Chlamydomonas reinhardtii CHLRE_16g652550v5 KOW domain-containing protein

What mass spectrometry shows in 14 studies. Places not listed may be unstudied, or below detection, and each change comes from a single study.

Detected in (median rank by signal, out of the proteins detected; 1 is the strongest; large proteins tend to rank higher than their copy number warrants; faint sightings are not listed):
- cultured cells — #480 of 2600 (11 studies, middle half 380 to 610)

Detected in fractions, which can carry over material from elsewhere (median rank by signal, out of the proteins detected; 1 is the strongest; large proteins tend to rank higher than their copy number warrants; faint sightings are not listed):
- culture medium — #44 of 450 (1 study)
- cultured cells, thylakoids — #550 of 2200 (1 study)

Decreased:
- very low CO2 (24 h) vs high CO2, in wild type [Chlamydomonas reinhardtii CC-4349 cells grown photoautotrophically]: 1.7x (n=6)

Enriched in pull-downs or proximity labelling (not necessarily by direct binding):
- uL5c-HA pull-down vs untagged control, both after 180 min at 40 °C [anti-HA pull-downs of plastid ribosomes (uL5c-HA) from Chlamydomonas reinhardtii CC-1690 cells vs anti-HA pull-downs from Chlamydomonas reinhardtii CC-1690 cells without HA-tagged protein]: 22x (n=3)